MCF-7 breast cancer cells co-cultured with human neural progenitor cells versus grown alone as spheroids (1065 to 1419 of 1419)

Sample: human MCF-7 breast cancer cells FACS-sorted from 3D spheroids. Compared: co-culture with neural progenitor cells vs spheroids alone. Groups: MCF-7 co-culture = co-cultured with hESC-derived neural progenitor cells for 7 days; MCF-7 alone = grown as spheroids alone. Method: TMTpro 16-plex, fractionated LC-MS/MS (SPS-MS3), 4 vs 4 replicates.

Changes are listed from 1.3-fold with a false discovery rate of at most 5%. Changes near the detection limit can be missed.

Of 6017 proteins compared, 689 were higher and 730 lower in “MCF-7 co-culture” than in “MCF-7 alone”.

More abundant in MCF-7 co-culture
ILF3: 1.4x, q=2e-05; PHYHD1: 1.4x, q=0.03; LRPPRC: 1.4x, q=9e-05; PLIN2: 1.4x, q=0.02; PDIA3: 1.4x, q=8e-06; IRAK4: 1.4x, q=0.003; EPHX1: 1.4x, q=0.0007; BLVRA: 1.4x, q=3e-05; SYNJ1: 1.4x, q=0.02; TINF2: 1.4x, q=0.03; LTA4H: 1.4x, q=0.0001; COIL: 1.4x, q=0.001; SERPINB9: 1.4x, q=0.009; MYL9: 1.4x, q=0.007; PDXDC1: 1.4x, q=7e-05; SRRT: 1.4x, q=5e-05; AKAP10: 1.4x, q=0.002; FANCD2: 1.4x, q=0.01; SUOX: 1.4x, q=0.002; JMJD6: 1.4x, q=0.007; SAMD9L: 1.4x, q=0.01; CLK4: 1.4x, q=0.03; TRA2A: 1.4x, q=0.0002; ACAA1: 1.4x, q=0.001; SYNE1: 1.4x, q=0.02; DPM1: 1.4x, q=0.005; XRCC1: 1.4x, q=0.001.
IDH3A: 1.4x, q=2e-05; GCSH: 1.4x, q=0.005; GATB: 1.4x, q=0.002; SUDS3: 1.4x, q=0.0001; NADK2: 1.4x, q=7e-05; COQ5: 1.4x, q=0.02; PRKCSH: 1.4x, q=4e-05; NIPSNAP2: 1.4x, q=0.01; THAP12: 1.4x, q=0.006; SETDB1: 1.4x, q=0.0004; BAZ1B: 1.4x, q=0.0003; ARAP1: 1.4x, q=0.004; SRSF2: 1.4x, q=5e-05; HNRNPA3: 1.4x, q=2e-05; PMPCB: 1.4x, q=0.01; LIG4: 1.4x, q=0.05; SSRP1: 1.4x, q=1e-05; TTC17: 1.4x, q=0.02; H1-10: 1.4x, q=0.002; CYB5B: 1.4x, q=0.04; FAHD2A: 1.4x, q=0.004; SLC17A5: 1.4x, q=0.03; P4HB: 1.4x, q=3e-05; CPNE2: 1.4x, q=0.02; SUCLG2: 1.3x, q=0.0004; CRYAB: 1.3x, q=0.03; TRIM38: 1.3x, q=0.03.
RAB2B: 1.3x, q=0.002; GLUD1: 1.3x, q=6e-06; WDR76: 1.3x, q=0.03; TACO1: 1.3x, q=4e-05; ATP1B1: 1.3x, q=0.0003; STK25: 1.3x, q=0.0004; CLPP: 1.3x, q=0.0002; CANT1: 1.3x, q=0.0004; ATP5F1B: 1.3x, q=7e-06; SAP30BP: 1.3x, q=3e-05; ALDH9A1: 1.3x, q=1e-05; DCXR: 1.3x, q=0.01; AXL: 1.3x, q=0.02; RCN2: 1.3x, q=9e-05; SLC2A1: 1.3x, q=0.01; TP53: 1.3x, q=0.05; ITPR3: 1.3x, q=0.02; CMAS: 1.3x, q=0.0002; CREB1: 1.3x, q=0.0007; SRSF1: 1.3x, q=8e-05; VAMP8: 1.3x, q=0.002; SDHA: 1.3x, q=7e-05; MIOS: 1.3x, q=0.002; MIF4GD: 1.3x, q=0.007; AKAP8: 1.3x, q=0.0006; PSAT1: 1.3x, q=0.0009; TWF1: 1.3x, q=0.0003.
ZFYVE26: 1.3x, q=0.02; EDEM3: 1.3x, q=0.02; ZNF512: 1.3x, q=0.01; GNE: 1.3x, q=0.002; PHIP: 1.3x, q=0.01; GTF3C6: 1.3x, q=0.01; TMEM192: 1.3x, q=0.03; DHRS4: 1.3x, q=0.02; RHOC: 1.3x, q=0.003; MED13L: 1.3x, q=0.03; RNH1: 1.3x, q=0.0002; FKBP8: 1.3x, q=0.002; CHMP6: 1.3x, q=0.04; PNPT1: 1.3x, q=0.0001; CANX: 1.3x, q=0.0007; OBSL1: 1.3x, q=0.03; UGGT1: 1.3x, q=1e-05; CLPB: 1.3x, q=0.003; CNPY2: 1.3x, q=0.005; FLOT1: 1.3x, q=0.0008; LAMA5: 1.3x, q=0.002; AGRN: 1.3x, q=0.002; ZGPAT: 1.3x, q=0.002; PPIG: 1.3x, q=0.004; EPS8: 1.3x, q=0.0006; WDSUB1: 1.3x, q=0.003; MTMR12: 1.3x, q=0.002.
FOXK2: 1.3x, q=0.03; RTN4: 1.3x, q=0.05; TADA1: 1.3x, q=0.04; NIT2: 1.3x, q=3e-05; DDX23: 1.3x, q=4e-05; TLK2: 1.3x, q=0.003; C3orf38: 1.3x, q=0.003; CTBP2: 1.3x, q=0.0002; HIRIP3: 1.3x, q=0.002; PBRM1: 1.3x, q=0.0002; GRSF1: 1.3x, q=0.0003; ERO1A: 1.3x, q=0.0003; TAF8: 1.3x, q=0.01; EHMT2: 1.3x, q=0.0007; MED13: 1.3x, q=0.004; ELMO3: 1.3x, q=0.03; MDH1: 1.3x, q=4e-05; MAGEB10: 1.3x, q=0.03; PXDN: 1.3x, q=0.003; SCAMP2: 1.3x, q=0.01; AMZ2: 1.3x, q=0.02; DTX3L: 1.3x, q=0.003; C9orf78: 1.3x, q=0.002; GSTK1: 1.3x, q=0.001; TIMELESS: 1.3x, q=0.02; MICU2: 1.3x, q=0.01; LAP3: 1.3x, q=0.0003.
YLPM1: 1.3x, q=6e-05; WDR48: 1.3x, q=0.006; CPSF2: 1.3x, q=0.003; CDC42EP4: 1.3x, q=0.0006; KIAA0319L: 1.3x, q=0.05; UBE4A: 1.3x, q=0.0002; ARMT1: 1.3x, q=0.0002; TMA7: 1.3x, q=0.03; ACAT1: 1.3x, q=0.005; MIA3: 1.3x, q=0.001; ARGLU1: 1.3x, q=0.02; PPIL2: 1.3x, q=0.02; BLTP3B: 1.3x, q=0.02; HEXIM1: 1.3x, q=0.0001; WTAP: 1.3x, q=0.004; MTMR14: 1.3x, q=0.005; ANGEL1: 1.3x, q=0.04; WDR73: 1.3x, q=0.03; SRP14: 1.3x, q=0.003; CCNT1: 1.3x, q=0.0006; POGZ: 1.3x, q=0.0002; SYNRG: 1.3x, q=0.0001.

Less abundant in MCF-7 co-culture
CAB39: 1.4x, q=0.0005; PAWR: 1.4x, q=0.0006; PPP6C: 1.4x, q=0.0009; VPS13A: 1.4x, q=0.001; TOLLIP: 1.4x, q=0.0002; ENY2: 1.4x, q=0.02; ABCE1: 1.4x, q=6e-05; KMT2A: 1.4x, q=0.03; YRDC: 1.4x, q=0.03; NADSYN1: 1.4x, q=0.0001; TXLNA: 1.4x, q=2e-05; DYNLRB1: 1.4x, q=0.005; FNBP1L: 1.4x, q=0.0005; NKRF: 1.4x, q=0.004; NAA35: 1.4x, q=0.0001; PREPL: 1.4x, q=0.006; UGDH: 1.4x, q=7e-06; HMBS: 1.4x, q=0.0005; ANAPC1: 1.4x, q=0.003; ZNFX1: 1.4x, q=0.005; COPA: 1.4x, q=9e-05; AZI2: 1.4x, q=0.04.
CHPF: 1.4x, q=0.04; PLCB3: 1.4x, q=0.0002; TOP2B: 1.4x, q=0.0001; RPL27A: 1.4x, q=0.0002; CEBPZ: 1.4x, q=0.001; MYO1E: 1.4x, q=0.0002; HSPBP1: 1.4x, q=0.0005; DCTN3: 1.4x, q=0.004; STOML2: 1.4x, q=0.002; BAG3: 1.4x, q=0.0002; RSL1D1: 1.4x, q=0.0001; PSMB2: 1.4x, q=0.0003; POLDIP3: 1.4x, q=0.005; RIDA: 1.4x, q=0.0001; CUL4A: 1.4x, q=0.005; RPS19: 1.4x, q=2e-05; MROH1: 1.4x, q=0.02; ADRM1: 1.4x, q=0.002; CTU1: 1.4x, q=0.008; EP400: 1.4x, q=0.0006; SLFN5: 1.4x, q=0.03; DLG5: 1.4x, q=0.005.
PDLIM1: 1.4x, q=0.0001; CBFB: 1.4x, q=0.002; NCAPD3: 1.4x, q=0.03; DGKZ: 1.4x, q=0.03; GALNT4: 1.4x, q=0.001; FUBP3: 1.4x, q=0.0003; NHSL3: 1.4x, q=0.002; NFRKB: 1.4x, q=0.01; PHGDH: 1.4x, q=3e-05; TAOK2: 1.4x, q=0.02; FKBP1A: 1.4x, q=0.04; EPS8L2: 1.4x, q=5e-05; PRRC2A: 1.4x, q=0.0008; MYH14: 1.4x, q=5e-06; PDCD2L: 1.4x, q=0.03; IP6K1: 1.4x, q=0.03; CLIC3: 1.4x, q=0.01; PHLDB3: 1.4x, q=0.01; RPL7A: 1.4x, q=0.0005; KLC1: 1.4x, q=3e-05; RPS6KB1: 1.4x, q=3e-05; VAPA: 1.4x, q=0.002.
MAVS: 1.4x, q=0.006; PAXX: 1.4x, q=0.004; ZDHHC13: 1.4x, q=0.008; LSM12: 1.4x, q=0.007; PPP1R9A: 1.4x, q=0.05; PUM3: 1.4x, q=0.0005; PRRC2B: 1.4x, q=0.001; DHX36: 1.4x, q=0.0006; RPL13A: 1.3x, q=0.0002; ERGIC3: 1.3x, q=0.05; CRK: 1.3x, q=0.001; CYFIP2: 1.3x, q=0.0007; L1RE1: 1.3x, q=0.0004; PTP4A1: 1.3x, q=0.01; SETD7: 1.3x, q=6e-05; GSTO1: 1.3x, q=0.001; OVCA2: 1.3x, q=0.01; GOLM1: 1.3x, q=0.004; MTHFD2: 1.3x, q=0.01; MAP1S: 1.3x, q=0.0003; STARD3NL: 1.3x, q=0.05; MAGOHB: 1.3x, q=0.001.
TXNRD1: 1.3x, q=0.0003; CLEC2A: 1.3x, q=0.04; TAF9B: 1.3x, q=0.01; NUDC: 1.3x, q=7e-05; USP3: 1.3x, q=0.01; IARS1: 1.3x, q=3e-05; MYO1D: 1.3x, q=0.002; RAI14: 1.3x, q=0.004; PSMD14: 1.3x, q=8e-05; SNF8: 1.3x, q=0.0003; SNX12: 1.3x, q=7e-05; UGCG: 1.3x, q=0.01; COBLL1: 1.3x, q=9e-05; OSBPL11: 1.3x, q=0.02; RAMAC: 1.3x, q=0.008; RAB4A: 1.3x, q=0.002; RPL9: 1.3x, q=0.001; SPTBN2: 1.3x, q=8e-05; SVIL: 1.3x, q=0.0002; THOP1: 1.3x, q=0.0008; BPNT2: 1.3x, q=0.007; Q6ZMK1: 1.3x, q=0.002.
TFG: 1.3x, q=0.0006; UBE2D3: 1.3x, q=0.05; IWS1: 1.3x, q=0.0002; RPS24: 1.3x, q=0.002; NARS1: 1.3x, q=0.0002; NELFA: 1.3x, q=0.0002; SLK: 1.3x, q=0.01; CTH: 1.3x, q=0.0008; KDM1B: 1.3x, q=0.005; TARS1: 1.3x, q=4e-05; LONP2: 1.3x, q=0.02; PREX1: 1.3x, q=0.009; JOSD2: 1.3x, q=0.01; RPS6KA3: 1.3x, q=0.0004; IK: 1.3x, q=5e-05; CHTF18: 1.3x, q=0.005; RPL23: 1.3x, q=0.002; PRIM1: 1.3x, q=0.01; EEF1E1: 1.3x, q=0.0006; USP15: 1.3x, q=4e-05; SNX5: 1.3x, q=6e-05; RPS15: 1.3x, q=0.002.
EHD3: 1.3x, q=0.02; TNRC18: 1.3x, q=0.04; ASCC3: 1.3x, q=0.001; SHOC2: 1.3x, q=0.02; PRRC2C: 1.3x, q=5e-05; CDK17: 1.3x, q=0.03; OSBP: 1.3x, q=9e-05; RNGTT: 1.3x, q=0.0001; RPL7L1: 1.3x, q=0.008; INTS14: 1.3x, q=0.008; NOP53: 1.3x, q=0.01; PYM1: 1.3x, q=0.0003; PDZD11: 1.3x, q=0.01; UFC1: 1.3x, q=0.0004; RPS15A: 1.3x, q=3e-05; VIPAS39: 1.3x, q=0.001; SUGT1: 1.3x, q=0.0002; BLVRB: 1.3x, q=0.0001; NABP2: 1.3x, q=0.002; PCYOX1L: 1.3x, q=0.04; DHX57: 1.3x, q=0.01; PMS2: 1.3x, q=0.03.
KIF3C: 1.3x, q=0.04; PXN: 1.3x, q=0.008; MRPS15: 1.3x, q=0.04; MGAT4B: 1.3x, q=0.02; IFT122: 1.3x, q=0.01; MYOF: 1.3x, q=1e-05; RAB15: 1.3x, q=0.004; ARFIP2: 1.3x, q=0.005; TBC1D22B: 1.3x, q=0.01; TSR1: 1.3x, q=0.003; RNF214: 1.3x, q=0.003; ZCCHC9: 1.3x, q=0.03; CDC37: 1.3x, q=0.0004; NUDT16: 1.3x, q=0.006; RBFOX2: 1.3x, q=0.02; ANP32B: 1.3x, q=4e-05; LACTB2: 1.3x, q=0.01; GATAD2B: 1.3x, q=0.002; RRP1B: 1.3x, q=0.009; DDX18: 1.3x, q=0.0001; SNRPGP15: 1.3x, q=0.01; MNAT1: 1.3x, q=0.0009.
SARS1: 1.3x, q=0.0003; DICER1: 1.3x, q=0.005; PRKCD: 1.3x, q=0.001; HLTF: 1.3x, q=0.008; TXLNG: 1.3x, q=0.0009; MLKL: 1.3x, q=0.01; ITCH: 1.3x, q=0.004; APTX: 1.3x, q=0.03; TCEA1: 1.3x, q=5e-05; NAT10: 1.3x, q=0.0003; PPIF: 1.3x, q=0.04; NAA50: 1.3x, q=0.002; HARS1: 1.3x, q=6e-05; UACA: 1.3x, q=9e-05; IPO4: 1.3x, q=0.003; RAB6A: 1.3x, q=0.0005; KHSRP: 1.3x, q=0.003; GATAD2A: 1.3x, q=0.0009; DYNLL1: 1.3x, q=0.007; TTC4: 1.3x, q=0.005; UBE2C: 1.3x, q=0.01; STAT5B: 1.3x, q=0.03.